Homo sapiens Disks large homolog 3 (DLG3) [Q92796] (entries 1 to 157 of 314)

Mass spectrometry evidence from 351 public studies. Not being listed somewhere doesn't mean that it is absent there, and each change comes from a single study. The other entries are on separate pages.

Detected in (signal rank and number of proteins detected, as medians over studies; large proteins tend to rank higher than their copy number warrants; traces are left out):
  CA1 region of hippocampus  no. 510 of 5300 (1 study)
  prefrontal cortex  no. 710 of 8500 (1 study)
  perirhinal cortex  no. 690 of 4900 (1 study)
  entorhinal cortex  no. 790 of 4800 (1 study)
  hippocampus  no. 750 of 4100 (4 studies, 650 to 980)
  naive pluripotent stem cells  no. 840 of 4300 (1 study)
  motor cortex  no. 800 of 3000 (1 study)
  premotor cortex  no. 910 of 3700 (1 study)
  medulloblastoma  no. 1500 of 8200 (1 study)
  medulloblastoma tumor  no. 1600 of 8300 (1 study)
  white matter  no. 1400 of 6900 (1 study)
  dorsolateral prefrontal cortex  no. 930 of 2800 (1 study)
  hESC-derived organoids  no. 1500 of 7200 (1 study)
  HCCLM3 cells  no. 1300 of 5800 (1 study)
  pancreas  no. 1300 of 4500 (3 studies, 890 to 2400)
  occipital cortex  no. 1200 of 3800 (1 study)
  cerebral cortex  no. 1500 of 5500 (5 studies, 770 to 1700)
  EBC-1 cells  no. 1600 of 5000 (2 studies, 1400 to 1700)
  pluripotent stem cell-derived neurons  no. 1400 of 4100 (1 study)
  colorectal cancer organoid cells  no. 1600 of 4700 (2 studies, 1200 to 1900)
  colon cancer cells  no. 1800 of 6100 (1 study)
  dentate gyrus  no. 1700 of 4900 (1 study)
  GP2d cells  no. 1900 of 6200 (1 study)
  prostate cancer organoids  no. 2000 of 7100 (1 study)
  NT2-D1 cells  no. 1700 of 4800 (1 study)
  amygdala  no. 1000 of 1700 (1 study)
  temporal cortex  no. 1700 of 4800 (2 studies, 1500 to 1900)
  frontal cortex  no. 1600 of 3900 (4 studies, 990 to 2100)
  induced neurons  no. 2100 of 6700 (4 studies, 1500 to 2800)
  pluripotent stem cells  no. 2000 of 5600 (1 study)
  neural progenitor cells  no. 2300 of 7500 (2 studies, 1000 to 3500)
  iPSC-derived neurons  no. 2200 of 6800 (6 studies, 1300 to 3300)
  NCI-H660 cells  no. 2600 of 9500 (1 study)
  iPSC-derived neuronal cells  no. 2400 of 7600 (1 study)
  KM12C cells  no. 2300 of 6800 (1 study)
  AsPC-1 cells  no. 2100 of 5300 (2 studies, 1800 to 2400)
  middle temporal gyrus  no. 1600 of 3200 (1 study)
  neural stem cells  no. 2600 of 8400 (2 studies, 2500 to 2700)
  sensorimotor cortex  no. 1600 of 3200 (1 study)
  HPAF-II cells  no. 2000 of 4900 (1 study)
  olfactory bulb  no. 1500 of 2700 (1 study)
  KM12SM cells  no. 2400 of 6700 (1 study)
  induced pluripotent stem cells  no. 2600 of 7700 (13 studies, middle half 2400 to 3600)
  Merkel cell carcinoma xenograft tumor (Homo sapiens with Mus musculus)  no. 3100 of 11000 (1 study)
  OPM-2 cells  no. 2700 of 8100 (1 study)
  brain  no. 2100 of 4900 (4 studies, 900 to 3900)
  T cells  no. 2200 of 5100 (1 study)
  pancreatic cancer cells  no. 2400 of 6300 (1 study)
  blood platelets  no. 2000 of 4100 (1 study)
  LS180 cells  no. 3300 of 11000 (1 study)
  temporal lobe  no. 1900 of 3800 (1 study)
  iPSC-derived neural cells  no. 2900 of 8300 (1 study)
  iPSC-derived cortical neurons  no. 2400 of 5500 (2 studies, 1200 to 3600)
  KM12L4a cells  no. 2400 of 5600 (1 study)
  HAP1 cells  no. 2800 of 7100 (10 studies, middle half 2200 to 3300)
  Expi293F cells  no. 1900 of 3400 (1 study)
  PSN1 cells  no. 3200 of 8900 (1 study)
  spleen  no. 1900 of 3200 (1 study)
  2102Ep cells  no. 1900 of 3200 (1 study)
  iPSC-derived midbrain progenitor cells  no. 2800 of 6700 (1 study)
  MKN45 cells  no. 1700 of 2400 (1 study)
  Caco-2 cells  no. 2800 of 6800 (3 studies, 1800 to 3400)
  exocrine pancreas  no. 2600 of 5800 (2 studies, 2000 to 3300)
  substantia nigra  no. 2500 of 5000 (2 studies, 2200 to 2700)
  colon organoids  no. 3000 of 7500 (1 study)
  colon goblet cells  no. 2900 of 6800 (1 study)
  MDA-MB-415 cells  no. 2200 of 4000 (1 study)
  H441 cells  no. 3100 of 7700 (2 studies, 2200 to 4100)
  induced hepatocytes  no. 2700 of 5900 (1 study)
  stem cell-derived islets  no. 2500 of 4700 (1 study)
  KMS-34 cells  no. 2400 of 4700 (1 study)
  BxPC-3 cells  no. 2100 of 3400 (2 studies)
  LM2 cells  no. 3100 of 7100 (1 study)
  H9 embryonic stem cells  no. 2500 of 4600 (1 study)
  enteroids  no. 2900 of 6300 (1 study)
  embryoid bodies  no. 3700 of 9500 (1 study)
  iPSC-derived cardiomyocytes  no. 3500 of 8800 (2 studies, 2900 to 4200)
  LS1034 cells  no. 3400 of 7900 (1 study)
  colorectal tumor  no. 3800 of 10000 (1 study)
  parietal cortex  no. 2300 of 3700 (1 study)
  KM12 cells  no. 2800 of 5500 (2 studies, 2800 to 2900)
  SW620 cells  no. 3200 of 6800 (3 studies, 2500 to 3200)
  QBI-293 cells  no. 3200 of 7000 (1 study)
  exocrine pancreas parenchyma  no. 3000 of 5900 (1 study)
  colorectal adenoma  no. 2800 of 5200 (2 studies, 2100 to 3500)
  embryonic stem cells  no. 3300 of 7200 (5 studies, 2400 to 4000)
  Caco-2 cells (Homo sapiens with Severe acute respiratory syndrome coronavirus 2)  no. 3100 of 6100 (2 studies, 2600 to 3500)
  MDA-MB-468 cells  no. 4100 of 11000 (1 study)
  KBM-7 cells  no. 3400 of 7500 (1 study)
  cerebellum  no. 2400 of 3800 (3 studies, 1300 to 2500)
  TT cells  no. 3600 of 8100 (1 study)
  nasal epithelium ALI culture  no. 2600 of 4300 (1 study)
  iPSC-derived dopaminergic neurons  no. 3700 of 8800 (1 study)
  OVCAR-3 cells  no. 3700 of 8700 (2 studies, 3100 to 4400)
  nasal epithelium ALI culture (Homo sapiens with Severe acute respiratory syndrome coronavirus 2)  no. 2600 of 4300 (1 study)
  prostate cancer cells  no. 4000 of 9600 (1 study)
  transplanted colon organoids  no. 3300 of 6700 (1 study)
  SW1463 cells  no. 3800 of 8600 (1 study)
  keratinocytes  no. 2600 of 4300 (1 study)
  Capan-2 cells  no. 2800 of 4900 (1 study)
  OE33 cells  no. 2800 of 4600 (2 studies, 2100 to 3400)
  U-937 cells  no. 2500 of 3700 (1 study)
  intestinal epithelial cell monolayers  no. 3000 of 5500 (1 study)
  lung adenocarcinoma cells  no. 3500 of 7100 (2 studies, 3200 to 3800)
  VCaP cells  no. 3500 of 7100 (1 study)
  DLD-1 cells  no. 3900 of 8900 (3 studies, 3700 to 5000)
  SU.86.86 cells  no. 3700 of 7900 (1 study)
  colon  no. 2900 of 4800 (3 studies, 2700 to 4500)
  SW480 and SW620 cells  no. 2500 of 3700 (1 study)
  AMO-1 cells  no. 3000 of 5300 (1 study)
  IGROV1 cells  no. 3000 of 5200 (1 study)
  LNCaP cells  no. 3400 of 6400 (4 studies, 2100 to 4100)
  Ishikawa cells  no. 3500 of 6800 (1 study)
  KYSE-270 cells  no. 3800 of 8300 (1 study)
  esophagus  no. 3200 of 5900 (2 studies, 2600 to 3900)
  Hs 578T cells  no. 3100 of 5500 (1 study)
  lentoid bodies  no. 3900 of 8700 (1 study)
  LM3 cells  no. 3100 of 5300 (1 study)
  iPSC-derived cardiac cells  no. 3500 of 6800 (1 study)
  iPSC-derived endothelial cells  no. 3500 of 6700 (1 study)
  colon mucosa  no. 3000 of 4900 (1 study)
  iPSC-derived cardiomyocyte differentiation culture  no. 2800 of 4400 (1 study)
  MCF7 and T47D cells  no. 3700 of 7400 (1 study)
  trophectoderm-like cells  no. 4000 of 8600 (1 study)
  HEK293A cells  no. 2900 of 4400 (1 study)
  neurons  no. 3300 of 5800 (1 study)
  PC-3 cells  no. 3800 of 7500 (5 studies, 2800 to 4200)
  lung tumor  no. 3600 of 6800 (2 studies, 3200 to 4000)
  SW480 cells  no. 4000 of 8200 (4 studies, 3600 to 5200)
  cerebral organoids  no. 3600 of 6800 (5 studies, 3300 to 4000)
  intestinal organoid monolayers (Homo sapiens with microbial community)  no. 3500 of 6300 (1 study)
  breast tumor  no. 3400 of 5800 (2 studies, 3100 to 3700)
  pancreatic islets  no. 3400 of 5800 (2 studies, 2100 to 4800)
  HepG2 cells  no. 3300 of 5600 (3 studies, 3300 to 3600)
  293T cells  no. 3900 of 7600 (1 study)
  HCT116 cells  no. 3800 of 7100 (10 studies, middle half 3500 to 4300)
  293T cells (Homo sapiens with Severe acute respiratory syndrome coronavirus 2)  no. 4000 of 7600 (1 study)
  pancreatic tumor  no. 4100 of 8200 (2 studies, 3900 to 4400)
  kidney tubulointerstitium  no. 3800 of 6800 (1 study)
  2-cell embryo  no. 3600 of 6100 (1 study)
  LS174T cells  no. 3600 of 6000 (1 study)
  KCNR cells  no. 4300 of 8700 (1 study)
  MFM223 and MDA-MB-231 cells  no. 3900 of 6900 (1 study)
  MCF7 cells  no. 3800 of 6700 (14 studies, middle half 3000 to 4000)
  jejunal enterocytes  no. 3700 of 6200 (1 study)
  RS4;11 cells  no. 3600 of 5800 (1 study)
  K562 cells  no. 3900 of 6900 (4 studies, 2700 to 4800)
  luminal progenitor cells  no. 3600 of 5800 (1 study)
  germinal vesicle oocytes  no. 3600 of 6000 (1 study)
  T47D cells  no. 3600 of 5800 (2 studies, 3000 to 4100)
  MOLT-4 cells  no. 3700 of 6100 (1 study)
  HEK293 cells  no. 4000 of 7300 (23 studies, middle half 3800 to 4500)
  lung  no. 4700 of 9800 (2 studies, 4600 to 4800)
  double-positive cells  no. 3600 of 5800 (1 study)
  MAST109 cells  no. 4400 of 8700 (1 study)
  blastocyst  no. 3600 of 5800 (1 study)
  ovarian tumor  no. 4100 of 7300 (3 studies, 3700 to 4900)